# apm-1 AdaPtin, Mu/medium chain (Clathrin associated complex) in Caenorhabditis elegans

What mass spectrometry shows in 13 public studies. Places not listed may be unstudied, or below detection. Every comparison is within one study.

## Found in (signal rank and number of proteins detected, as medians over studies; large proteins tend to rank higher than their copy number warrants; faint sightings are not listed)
- intestine: rank 1400 of 2100 (1 study)
- whole body: rank 2300 of 5100 (3 studies, 2300 to 3000)
- whole animal: rank 2400 of 5500 (2 studies, 2300 to 2500)
- whole organism: rank 2400 of 5100 (3 studies, 2000 to 3000)
- larva: rank 2000 of 3300 (1 study)
- young adult: rank 2700 of 5200 (2 studies, 2500 to 2900)

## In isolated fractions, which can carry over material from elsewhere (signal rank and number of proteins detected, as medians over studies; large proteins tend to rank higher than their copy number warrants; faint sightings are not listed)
- whole-animal lysate, insoluble fraction: rank 780 of 2700 (1 study)

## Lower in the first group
- added Hsp17 vs no added chaperone — soluble fraction of lysate from non-synchronized hsp-17 deletion Caenorhabditis elegans heated at 37 °C — 2.3× (n=4)
- day 5 vs day 1 of adulthood, wild type — whole adult C. elegans worms — 1.7× (n=4)

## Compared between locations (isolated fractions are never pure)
- gonad vs intestine, single-worm tissue — Caenorhabditis elegans — 13× lower (n=6)